## Enterococcus faecalis EF_1114 HTH hxlR-type domain-containing protein [Q836J7]

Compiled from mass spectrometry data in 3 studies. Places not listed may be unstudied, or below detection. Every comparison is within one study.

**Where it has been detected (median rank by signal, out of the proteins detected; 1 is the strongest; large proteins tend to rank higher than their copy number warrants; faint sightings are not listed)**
  cultured cells | no. 600 of 1700 (2 studies, 530 to 670)

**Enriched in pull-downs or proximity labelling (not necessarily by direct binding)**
  probe A-PM-P1 50 µM vs DMSO [probe-labelled Enterococcus faecalis V583 cells, avidin pull-down]: 3.2-fold (n=3)
  probe A-PM-P2 50 µM vs DMSO [probe-labelled Enterococcus faecalis V583 cells, avidin pull-down]: 4.6-fold (n=4)